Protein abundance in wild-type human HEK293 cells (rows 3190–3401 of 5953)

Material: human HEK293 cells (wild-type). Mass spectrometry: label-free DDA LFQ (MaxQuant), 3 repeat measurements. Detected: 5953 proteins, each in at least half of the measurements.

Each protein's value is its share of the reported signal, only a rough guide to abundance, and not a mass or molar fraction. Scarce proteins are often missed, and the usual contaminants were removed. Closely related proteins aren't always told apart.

rank,gene,accession,abundance (ppm),seen in
3190,SRP19,P09132,31,3/3
3191,RABEP1,Q15276,31,3/3
3192,INTS3,Q68E01,31,3/3
3193,CASP3,P42574,31,3/3
3194,TFCP2,Q12800,31,3/3
3195,PHF2,O75151,31,3/3
3196,ASPSCR1,Q9BZE9,31,3/3
3197,ABI2,Q9NYB9,31,3/3
3198,TRAPPC8,Q9Y2L5,31,3/3
3199,MRPS18C,Q9Y3D5,31,2/3
3200,SKIC3,Q6PGP7,31,3/3
3201,EPN1,Q9Y6I3,31,3/3
3202,CDK16,Q00536,31,3/3
3203,RAB12,Q6IQ22,31,3/3
3204,STX2,P32856,31,3/3
3205,PCDH7,O60245,31,3/3
3206,MFN2,O95140,31,3/3
3207,RNASEH2C,Q8TDP1,31,3/3
3208,PLEKHA5,Q9HAU0,31,3/3
3209,DMD,P11532,31,3/3
3210,DSC2,Q02487,31,3/3
3211,NSD2,O96028,31,3/3
3212,SORT1,Q99523,31,3/3
3213,POLB,P06746,31,3/3
3214,PRCC,Q92733,31,3/3
3215,OCIAD2,Q56VL3,31,3/3
3216,PDK3,Q15120,31,3/3
3217,ECSIT,Q9BQ95,31,3/3
3218,SAAL1,Q96ER3,31,3/3
3219,MLF2,Q15773,31,3/3
3220,GPC3,P51654,31,3/3
3221,EHMT1,Q9H9B1,31,3/3
3222,MPRIP,Q6WCQ1,30,3/3
3223,ADAMTS1,Q9UHI8,30,3/3
3224,GTF3C4,Q9UKN8,30,3/3
3225,RAB34,Q9BZG1,30,3/3
3226,ZC3H4,Q9UPT8,30,3/3
3227,PPP3CA,Q08209,30,3/3
3228,POP7,O75817,30,3/3
3229,SASS6,Q6UVJ0,30,3/3
3230,GOLT1B,Q9Y3E0,30,3/3
3231,CCDC168,Q8NDH2,30,2/3
3232,ATXN2,Q99700,30,3/3
3233,MLKL,Q8NB16,30,2/3
3234,PRKCA,P17252,30,3/3
3235,MECP2,P51608,30,3/3
3236,DDAH2,O95865,30,3/3
3237,ZGPAT,Q8N5A5,30,2/3
3238,GTF2A1,P52655,30,3/3
3239,OXNAD1,Q96HP4,30,2/3
3240,PALM,O75781,30,3/3
3241,ARMC1,Q9NVT9,30,3/3
3242,DHX36,Q9H2U1,30,3/3
3243,HINT3,Q9NQE9,30,3/3
3244,NBN,O60934,30,3/3
3245,PPOX,P50336,30,3/3
3246,RDH13,Q8NBN7,30,3/3
3247,RBM27,Q9P2N5,30,3/3
3248,SLC4A7,Q9Y6M7,30,3/3
3249,CNOT3,O75175,30,3/3
3250,IAH1,Q2TAA2,30,3/3
3251,MICALL1,Q8N3F8,30,3/3
3252,L2HGDH,Q9H9P8,30,3/3
3253,SHTN1,A0MZ66,30,3/3
3254,SNTB2,Q13425,30,3/3
3255,SHMT1,P34896,30,3/3
3256,LZIC,Q8WZA0,30,3/3
3257,SNX12,Q9UMY4,30,3/3
3258,PSME4,Q14997,30,3/3
3259,LRBA,P50851,30,3/3
3260,KIF3B,O15066,30,2/3
3261,ITPR2,Q14571,30,3/3
3262,FMNL2,Q96PY5,30,3/3
3263,AARSD1,Q9BTE6,30,3/3
3264,CHD1,O14646,30,3/3
3265,GPC4,O75487,30,3/3
3266,NELFE,P18615,30,3/3
3267,EARS2,Q5JPH6,30,3/3
3268,VIRMA,Q69YN4,30,3/3
3269,MARCHF5,Q9NX47,30,3/3
3270,MZT1,Q08AG7,30,3/3
3271,DHRS7B,Q6IAN0,30,3/3
3272,CDK5,Q00535,30,3/3
3273,SCAF11,Q99590,30,3/3
3274,DNAJC10,Q8IXB1,30,3/3
3275,CSTF2T,Q9H0L4,30,3/3
3276,IGBP1,P78318,30,3/3
3277,ECPAS,Q5VYK3,30,3/3
3278,GULP1,Q9UBP9,30,3/3
3279,FKBP9,O95302,30,3/3
3280,CHCHD5,Q9BSY4,30,3/3
3281,UTP11,Q9Y3A2,30,3/3
3282,DLGAP5,Q15398,30,3/3
3283,PCNT,O95613,30,3/3
3284,ROCK2,O75116,30,3/3
3285,SLC19A1,P41440,30,3/3
3286,VEZF1,Q14119,30,3/3
3287,TMEM259,Q4ZIN3,30,3/3
3288,CTSL,P07711,30,3/3
3289,HDHD3,Q9BSH5,30,3/3
3290,RPRD2,Q5VT52,30,3/3
3291,YIF1B,Q5BJH7,30,3/3
3292,PRIM1,P49642,30,3/3
3293,NDC1,Q9BTX1,29,3/3
3294,EIF4EBP1,Q13541,29,3/3
3295,TSPAN6,O43657,29,3/3
3296,FBXO9,Q9UK97,29,2/3
3297,THAP4,Q8WY91,29,2/3
3298,RBMXL1,Q96E39,29,3/3
3299,SLC39A6,Q13433,29,3/3
3300,QSOX2,Q6ZRP7,29,3/3
3301,EPS8L2,Q9H6S3,29,3/3
3302,PYM1,Q9BRP8,29,3/3
3303,PURB,Q96QR8,29,3/3
3304,MID1,O15344,29,3/3
3305,DIDO1,Q9BTC0,29,3/3
3306,NTHL1,P78549,29,3/3
3307,CENPB,P07199,29,3/3
3308,ICMT,O60725,29,3/3
3309,CAMK1,Q14012,29,3/3
3310,RSU1,Q15404,29,3/3
3311,RNF40,O75150,29,3/3
3312,PAPSS2,O95340,29,3/3
3313,ARMC9,Q7Z3E5,29,3/3
3314,HK2,P52789,29,3/3
3315,NAGK,Q9UJ70,29,3/3
3316,LMF2,Q9BU23,29,3/3
3317,ADAM10,O14672,29,3/3
3318,PTGR3,Q8N4Q0,29,3/3
3319,PC,P11498,29,3/3
3320,PCYT1A,P49585,29,3/3
3321,CPPED1,Q9BRF8,29,3/3
3322,DTD1,Q8TEA8,29,3/3
3323,SNX27,Q96L92,29,3/3
3324,B4GAT1,O43505,29,3/3
3325,BAZ2A,Q9UIF9,29,3/3
3326,ABHD14B,Q96IU4,29,3/3
3327,MAGED2,Q9UNF1,29,3/3
3328,TACC2,O95359,29,2/3
3329,DNAJC1,Q96KC8,29,3/3
3330,ZPR1,O75312,29,3/3
3331,KMT2C,Q8NEZ4,29,2/3
3332,LANCL2,Q9NS86,29,3/3
3333,RABGEF1,Q9UJ41,29,3/3
3334,MAPK3,P27361,29,3/3
3335,PUM2,Q8TB72,29,3/3
3336,CETN3,O15182,29,3/3
3337,GNPDA1,P46926,29,3/3
3338,DENND4C,Q5VZ89,29,3/3
3339,C5orf24,Q7Z6I8,29,3/3
3340,UTP25,Q68CQ4,29,3/3
3341,TUBGCP2,Q9BSJ2,29,3/3
3342,RAB2B,Q8WUD1,29,3/3
3343,SS18,Q15532,29,3/3
3344,ACTR10,Q9NZ32,29,3/3
3345,CERS6,Q6ZMG9,29,3/3
3346,PSME3IP1,Q9GZU8,29,3/3
3347,JAM3,Q9BX67,29,3/3
3348,ACSF2,Q96CM8,29,3/3
3349,EIF2B5,Q13144,29,3/3
3350,C12orf57,Q99622,29,3/3
3351,DCTN6,O00399,29,3/3
3352,SAP130,Q9H0E3,29,3/3
3353,PRKCI,P41743,29,3/3
3354,TNFRSF10B,O14763,28,3/3
3355,MPP7,Q5T2T1,28,3/3
3356,RNASEH2B,Q5TBB1,28,3/3
3357,CUX1,P39880,28,3/3
3358,PUS7,Q96PZ0,28,3/3
3359,MECR,Q9BV79,28,3/3
3360,GNAQ,P50148,28,3/3
3361,CAV1,Q03135,28,3/3
3362,PSEN2,P49810,28,3/3
3363,CIZ1,Q9ULV3,28,3/3
3364,SEC61A2,Q9H9S3,28,3/3
3365,VPS25,Q9BRG1,28,3/3
3366,C1orf122,Q6ZSJ8,28,3/3
3367,PINX1,Q96BK5,28,3/3
3368,MAD2L1,Q13257,28,3/3
3369,PIP5K1A,Q99755,28,2/3
3370,MBD2,Q9UBB5,28,3/3
3371,TOX4,O94842,28,3/3
3372,IFIT5,Q13325,28,3/3
3373,WDR62,O43379,28,3/3
3374,TRMT2B,Q96GJ1,28,2/3
3375,PPP6R1,Q9UPN7,28,3/3
3376,ZNF598,Q86UK7,28,3/3
3377,ANAPC1,Q9H1A4,28,3/3
3378,WASHC2A,Q641Q2,28,3/3
3379,SNF8,Q96H20,28,3/3
3380,ASCC3,Q8N3C0,28,3/3
3381,PPM1A,P35813,28,3/3
3382,KDM3B,Q7LBC6,28,3/3
3383,C8orf82,Q6P1X6,28,3/3
3384,POLA2,Q14181,28,3/3
3385,NELFB,Q8WX92,28,3/3
3386,KIF21A,Q7Z4S6,28,3/3
3387,URI1,O94763,28,3/3
3388,PPIC,P45877,28,3/3
3389,CDKN2AIPNL,Q96HQ2,28,3/3
3390,ARHGAP1,Q07960,28,3/3
3391,HSD17B7,P56937,28,3/3
3392,SEC16A,O15027,28,3/3
3393,OGA,O60502,28,3/3
3394,NR2F2,P24468,28,3/3
3395,ATG16L1,Q676U5,28,3/3
3396,ARHGEF2,Q92974,28,3/3
3397,UBE2Z,Q9H832,28,3/3
3398,PDF,Q9HBH1,28,3/3
3399,NTMT1,Q9BV86,28,3/3
3400,BPHL,Q86WA6,28,3/3
3401,PNKP,Q96T60,28,3/3